# EEF1A lysine methyltransferase 4 (Eef1akmt4) in Rattus norvegicus

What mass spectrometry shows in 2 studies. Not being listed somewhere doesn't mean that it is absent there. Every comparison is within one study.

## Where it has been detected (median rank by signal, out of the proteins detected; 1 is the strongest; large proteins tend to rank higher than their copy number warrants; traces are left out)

NR8383 cells — no. 3400 of 6000 (1 study)
INS-1E cells — no. 5100 of 10000 (1 study)

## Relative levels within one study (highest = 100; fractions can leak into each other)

fractions of INS-1E cells: cytoplasm 100, whole 38

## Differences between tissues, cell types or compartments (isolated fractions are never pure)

cytoplasm vs total lysate, in Rattus norvegicus INS-1E cells: 1.8-fold higher (n=3)